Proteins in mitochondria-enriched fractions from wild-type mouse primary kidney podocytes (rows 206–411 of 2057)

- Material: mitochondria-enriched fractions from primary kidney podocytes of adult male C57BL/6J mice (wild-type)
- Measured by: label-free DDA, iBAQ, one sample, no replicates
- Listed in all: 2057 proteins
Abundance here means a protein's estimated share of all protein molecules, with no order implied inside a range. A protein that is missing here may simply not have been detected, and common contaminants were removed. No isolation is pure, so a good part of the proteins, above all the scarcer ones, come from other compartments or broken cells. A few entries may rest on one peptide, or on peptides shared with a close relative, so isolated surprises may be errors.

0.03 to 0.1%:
67247 (mitochondrial amidoxime reducing component 2); Acaa1a (3-ketoacyl-CoA thiolase A, peroxisomal): known location: peroxisome; Acad8 (Isobutyryl-CoA dehydrogenase, mitochondrial): known location: mitochondrion; Acot13 (Acyl-coenzyme A thioesterase 13): known location: cytoplasm and cytosol; Acox1 (Peroxisomal acyl-coenzyme A oxidase 1): known location: peroxisome; Acsl1 (Long-chain-fatty-acid--CoA ligase 1): known location: mitochondrion and peroxisome; Acsm2 (Acyl-coenzyme A synthetase ACSM2, mitochondrial): known location: mitochondrion; Acss1 (Acetyl-coenzyme A synthetase 2-like, mitochondrial): known location: mitochondrion; Ak2 (Adenylate kinase 2, mitochondrial): known location: mitochondrion; Apoa1bp (apolipoprotein A-I binding protein).
Apool (MICOS complex subunit Mic27): known location: mitochondrion; Arhgdia (Rho GDP-dissociation inhibitor 1): known location: cytoplasm; Arpc4 (Actin-related protein 2/3 complex subunit 4): known location: cytoplasm and cytoskeleton; Auh (Methylglutaconyl-CoA hydratase, mitochondrial): known location: mitochondrion; Bpnt1 (3'(2'),5'-bisphosphate nucleotidase 1); Calm2 (Calmodulin-2): known location: cytoplasm and cytoskeleton; Calr (Calreticulin): known location: endoplasmic reticulum and cytoplasm; Cat (Catalase): known location: peroxisome; Cbr4 (3-oxoacyl-[acyl-carrier-protein] reductase): known location: mitochondrion; Ccbl2 (cysteine conjugate-beta lyase 2).
Cfl1 (Cofilin-1): known location: nucleus and cytoplasm; Chchd4 (Mitochondrial intermembrane space import and assembly protein 40): known location: mitochondrion; Chdh (Choline dehydrogenase, mitochondrial): known location: mitochondrion; Clybl (Citramalyl-CoA lyase, mitochondrial): known location: mitochondrion; Cmc1 (COX assembly mitochondrial protein homolog): known location: mitochondrion; Coa3 (Cytochrome c oxidase assembly factor 3 homolog, mitochondrial): known location: mitochondrion; Coq9 (Ubiquinone biosynthesis protein COQ9, mitochondrial): known location: mitochondrion; Cox7a1 (Cytochrome c oxidase subunit 7A1, mitochondrial): known location: mitochondrion; Cpt1a (Carnitine O-palmitoyltransferase 1, liver isoform): known location: mitochondrion; Cpt2 (Carnitine O-palmitoyltransferase 2, mitochondrial): known location: mitochondrion.
Crat (Carnitine O-acetyltransferase): known location: endoplasmic reticulum and peroxisome; Crip2 (Cysteine-rich protein 2); Cyb5a (Cytochrome b5): known location: endoplasmic reticulum and microsome membrane; Cyb5r3 (NADH-cytochrome b5 reductase 3): known location: endoplasmic reticulum and mitochondrion; Dhrs4 (Dehydrogenase/reductase SDR family member 4): known location: peroxisome; Ech1 (Delta(3,5)-Delta(2,4)-dienoyl-CoA isomerase, mitochondrial): known location: mitochondrion and peroxisome; Eef1a1 (Elongation factor 1-alpha 1): known location: cytoplasm and nucleus; Ehhadh (Peroxisomal bifunctional enzyme): known location: peroxisome; Fahd2a (Oxaloacetate tautomerase Fahd2a, mitochondrial): known location: mitochondrion; Gapdh (Glyceraldehyde-3-phosphate dehydrogenase): known location: cytoplasm and cytosol.
Gls (Glutaminase kidney isoform, mitochondrial): known location: mitochondrion and cytoplasm; Gng12 (Guanine nucleotide-binding protein G(I)/G(S)/G(O) subunit gamma-12): known location: cell membrane; Gpx1 (Glutathione peroxidase 1): known location: cytoplasm and mitochondrion; Gstk1 (Glutathione S-transferase kappa 1): known location: mitochondrion; H2-Ke6 (H2-K region expressed gene 6); H3f3a (H3 histone, family 3A); H3f3b (H3 histone, family 3B); H3f3c (H3 histone, family 3C); Higd2a (HIG1 domain family member 2A): known location: mitochondrion; Hist1h1d (histone cluster 1, H1d).
Hist1h2bq (histone cluster 1, H2bq); Hist1h2br (histone cluster 1 H2br); Hist1h3a (histone cluster 1, H3a); Hist1h3b (histone cluster 1, H3b); Hist1h3c (histone cluster 1, H3c); Hist1h3d (histone cluster 1, H3d); Hist1h3e (histone cluster 1, H3e); Hist1h3f (histone cluster 1, H3f); Hist1h3g (histone cluster 1, H3g); Hist1h3h (histone cluster 1, H3h).
Hist1h3i (histone cluster 1, H3i); Hist1h4a (histone cluster 1, H4a); Hist1h4b (histone cluster 1, H4b); Hist1h4c (histone cluster 1, H4c); Hist1h4d (histone cluster 1, H4d); Hist1h4f (histone cluster 1, H4f); Hist1h4h (histone cluster 1, H4h); Hist1h4i (histone cluster 1, H4i); Hist1h4j (histone cluster 1, H4j); Hist1h4k (histone cluster 1, H4k).
Hist1h4m (histone cluster 1, H4m); Hist1h4n (histone cluster 1, H4n); Hist2h3b (histone cluster 2, H3b); Hist2h3c1 (histone cluster 2, H3c1); Hist2h3c2 (histone cluster 2, H3c2); Hist2h4 (histone cluster 2, H4); Hist4h4 (histone cluster 4, H4); Hmgb1 (High mobility group protein B1): known location: nucleus and cytoplasm; Hrsp12 (heat-responsive protein 12); Hsp90b1 (Endoplasmin): known location: endoplasmic reticulum and sarcoplasmic reticulum lumen.
Hspa8 (Heat shock cognate 71 kDa protein): known location: cytoplasm and melanosome; Idh3g (Isocitrate dehydrogenase [NAD] subunit gamma 1, mitochondrial): known location: mitochondrion; Isoc2a (Isochorismatase domain-containing protein 2A): known location: cytoplasm and nucleus; Ldhb (L-lactate dehydrogenase B chain): known location: cytoplasm and mitochondrion; Lrpprc (Leucine-rich PPR motif-containing protein, mitochondrial): known location: mitochondrion and nucleus; Lypla1 (Acyl-protein thioesterase 1): known location: cytoplasm and cell membrane; Mavs (Mitochondrial antiviral-signaling protein): known location: mitochondrion and peroxisome; Mccc1 (Methylcrotonoyl-CoA carboxylase subunit alpha, mitochondrial): known location: mitochondrion; Mccc2 (Methylcrotonoyl-CoA carboxylase beta chain, mitochondrial): known location: mitochondrion; Mcee (Methylmalonyl-CoA epimerase, mitochondrial): known location: mitochondrion.
Mtx2 (Metaxin-2): known location: mitochondrion; Mut (methylmalonyl-Coenzyme A mutase); Myh9 (Myosin-9): known location: cytoplasm and cytoskeleton; Myl12a (myosin, light chain 12A, regulatory, non-sarcomeric); Myl12b (Myosin regulatory light chain 12B); Myl9 (Myosin regulatory light polypeptide 9): known location: cytoplasm and cytoskeleton; ND1 (NADH dehydrogenase subunit 1); Ndufa11 (NADH dehydrogenase [ubiquinone] 1 alpha subcomplex subunit 11): known location: mitochondrion; Ndufab1 (Acyl carrier protein, mitochondrial): known location: mitochondrion; Ndufaf2 (NADH dehydrogenase [ubiquinone] 1 alpha subcomplex assembly factor 2): known location: mitochondrion.
Ndufs2 (NADH dehydrogenase [ubiquinone] iron-sulfur protein 2, mitochondrial): known location: mitochondrion; Ndufs8 (NADH dehydrogenase [ubiquinone] iron-sulfur protein 8, mitochondrial): known location: mitochondrion; Nudt19 (Acyl-coenzyme A diphosphatase NUDT19): known location: peroxisome; Ociad1 (OCIA domain-containing protein 1): known location: endosome; Pdhx (Pyruvate dehydrogenase protein X component, mitochondrial): known location: mitochondrion; Pdia3 (Protein disulfide-isomerase A3): known location: endoplasmic reticulum and melanosome; Phb2 (Prohibitin-2): known location: mitochondrion and cytoplasm; Ppa2 (Inorganic pyrophosphatase 2, mitochondrial): known location: mitochondrion; Ppia (Peptidyl-prolyl cis-trans isomerase A): known location: cytoplasm and secreted; Ppib (Peptidyl-prolyl cis-trans isomerase B): known location: endoplasmic reticulum and melanosome.
Qtrt1 (Queuine tRNA-ribosyltransferase catalytic subunit 1): known location: cytoplasm and mitochondrion; Rab1 (RAB1, member RAS oncogene family); Rab14 (Ras-related protein Rab-14): known location: recycling endosome and early endosome membrane; Rab35 (Ras-related protein Rab-35): known location: cell membrane and membrane; Rab7 (RAB7, member RAS oncogene family); Rplp1 (Large ribosomal subunit protein P1); Rps27a (Ubiquitin-ribosomal protein eS31 fusion protein): known location: cytoplasm and nucleus; Rtn4 (Reticulon-4): known location: endoplasmic reticulum and cell membrane; S100g (Protein S100-G); Samm50 (Sorting and assembly machinery component 50 homolog): known location: mitochondrion and cytoplasm.
Sec31b (Protein transport protein Sec31B): known location: cytoplasm and cytoplasmic vesicle; Sfxn3 (Sideroflexin-3): known location: mitochondrion; Slc12a1 (Solute carrier family 12 member 1): known location: apical cell membrane; Slc25a13 (Electrogenic aspartate/glutamate antiporter SLC25A13, mitochondrial): known location: mitochondrion; Sod1 (Superoxide dismutase [Cu-Zn]): known location: cytoplasm and nucleus; Sptan1 (Spectrin alpha chain, non-erythrocytic 1): known location: cytoplasm and cytoskeleton; Sptbn1 (Spectrin beta chain, non-erythrocytic 1): known location: cytoplasm and cytoskeleton; Timm8a1 (Mitochondrial import inner membrane translocase subunit Tim8 A): known location: mitochondrion; Tpm3 (Tropomyosin alpha-3 chain): known location: cytoplasm and cytoskeleton; Trap1 (Heat shock protein 75 kDa, mitochondrial): known location: mitochondrion.
Tuba4a (Tubulin alpha-4A chain): known location: cytoplasm and cytoskeleton; Tubb3 (Tubulin beta-3 chain): known location: cytoplasm and cytoskeleton; Tubb4b (Tubulin beta-4B chain): known location: cytoplasm and cytoskeleton; Tubb5 (Tubulin beta-5 chain): known location: cytoplasm and cytoskeleton; Tubb6 (Tubulin beta-6 chain): known location: cytoplasm and cytoskeleton; Uba52 (Ubiquitin-ribosomal protein eL40 fusion protein): known location: cytoplasm and nucleus; Ywhaz (14-3-3 protein zeta/delta): known location: cytoplasm and melanosome.

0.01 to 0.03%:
2410015M20Rik (RIKEN cDNA 2410015M20 gene); Abat (4-aminobutyrate aminotransferase, mitochondrial): known location: mitochondrion; Acot2 (Acyl-coenzyme A thioesterase 2, mitochondrial): known location: mitochondrion; Acot9 (Acyl-coenzyme A thioesterase 9, mitochondrial): known location: mitochondrion; Actn1 (Alpha-actinin-1): known location: cytoplasm and cytoskeleton; Actr2 (Actin-related protein 2): known location: cytoplasm and cytoskeleton; Anxa2 (Annexin A2): known location: secreted and extracellular space; Aqp1 (Aquaporin-1): known location: cell membrane; Bckdhb (2-oxoisovalerate dehydrogenase subunit beta, mitochondrial): known location: mitochondrion; Bphl (Serine hydrolase BPHL): known location: mitochondrion; Bsg (Basigin): known location: cell membrane and photoreceptor inner segment; Calm1 (Calmodulin-1): known location: cytoplasm and cytoskeleton; Calm3 (Calmodulin-3): known location: cytoplasm and cytoskeleton; Chchd6 (MICOS complex subunit Mic25): known location: mitochondrion; Clpp (ATP-dependent Clp protease proteolytic subunit, mitochondrial): known location: mitochondrion; Cox20 (Cytochrome c oxidase assembly protein COX20, mitochondrial): known location: mitochondrion; COX3 (cytochrome c oxidase subunit III); Cox7a2l (cytochrome c oxidase subunit VIIa polypeptide 2-like); Dbi (Acyl-CoA-binding protein): known location: endoplasmic reticulum and Golgi; Dpp4 (Dipeptidyl peptidase 4): known location: secreted and cell membrane; Ehd3 (EH domain-containing protein 3): known location: recycling endosome membrane and cell membrane; Enpep (Glutamyl aminopeptidase): known location: cell membrane.
Fis1 (Mitochondrial fission 1 protein): known location: mitochondrion and peroxisome; Fundc2 (FUN14 domain-containing protein 2): known location: mitochondrion and nucleus; Gimap4 (GTPase IMAP family member 4): known location: cytoplasm and cytosol; Gm12657 (predicted gene 12657); Gpx3 (Glutathione peroxidase 3): known location: secreted; H2afy (H2A histone family, member Y); Hmgcl (Hydroxymethylglutaryl-CoA lyase, mitochondrial): known location: mitochondrion and peroxisome; Hsp90ab1 (Heat shock protein HSP 90-beta): known location: cytoplasm and melanosome; Lonp1 (Lon protease homolog, mitochondrial): known location: mitochondrion; Me3 (NADP-dependent malic enzyme, mitochondrial): known location: mitochondrion; Mecr (Enoyl-[acyl-carrier-protein] reductase, mitochondrial): known location: mitochondrion; Mtx1 (Metaxin-1): known location: mitochondrion; Pcx (pyruvate carboxylase); Pdia6 (Protein disulfide-isomerase A6): known location: endoplasmic reticulum and cell membrane; Pdk2 ([Pyruvate dehydrogenase (acetyl-transferring)] kinase isozyme 2, mitochondrial): known location: mitochondrion; Pfn1 (Profilin-1): known location: cytoplasm and cytoskeleton; Pgrmc1 (Membrane-associated progesterone receptor component 1): known location: microsome membrane and endoplasmic reticulum; Podxl (Podocalyxin): known location: apical cell membrane and cell projection; Ppif (Peptidyl-prolyl cis-trans isomerase F, mitochondrial): known location: mitochondrion; Prdx1 (Peroxiredoxin-1): known location: cytoplasm; Prdx2 (Peroxiredoxin-2): known location: cytoplasm; Ptma (Prothymosin alpha): known location: nucleus.
Rab10 (Ras-related protein Rab-10): known location: cytoplasmic vesicle membrane and Golgi; Rab11b (Ras-related protein Rab-11B): known location: recycling endosome membrane and cytoplasmic vesicle; Rab15 (Ras-related protein Rab-15): known location: cell membrane; Rab1b (Ras-related protein Rab-1B): known location: cytoplasm and membrane; Rab2a (Ras-related protein Rab-2A): known location: endoplasmic reticulum and melanosome; Rab4a (Ras-related protein Rab-4A): known location: membrane and cytoplasm; Rab5c (Ras-related protein Rab-5C): known location: cell membrane and early endosome membrane; Rab8a (Ras-related protein Rab-8A): known location: cell membrane and Golgi; Rab8b (Ras-related protein Rab-8B): known location: cell membrane and cytoplasmic vesicle; Rmdn1 (Regulator of microtubule dynamics protein 1): known location: cytoplasm and cytoskeleton; Rpl22 (Large ribosomal subunit protein eL22): known location: cytoplasm; Rpl7 (Large ribosomal subunit protein uL30): known location: cytoplasm; Rpl7a (Large ribosomal subunit protein eL8): known location: cytoplasm; Sardh (Sarcosine dehydrogenase, mitochondrial): known location: mitochondrion; Slc25a10 (Mitochondrial dicarboxylate carrier): known location: mitochondrion; Slc9a3r2 (solute carrier family 9 (sodium/hydrogen exchanger), member 3 regulator 2); Smim20 (Small integral membrane protein 20): known location: mitochondrion and secreted; Tagln2 (Transgelin-2); Timm9 (Mitochondrial import inner membrane translocase subunit Tim9): known location: mitochondrion; Tomm40 (Mitochondrial import receptor subunit TOM40 homolog): known location: mitochondrion; Tuba1a (Tubulin alpha-1A chain): known location: cytoplasm and cytoskeleton; Tuba1b (Tubulin alpha-1B chain): known location: cytoplasm and cytoskeleton.
Tuba1c (Tubulin alpha-1C chain): known location: cytoplasm and cytoskeleton; Tubb2a (Tubulin beta-2A chain): known location: cytoplasm and cytoskeleton; Vim (Vimentin): known location: cytoplasm and cytoskeleton.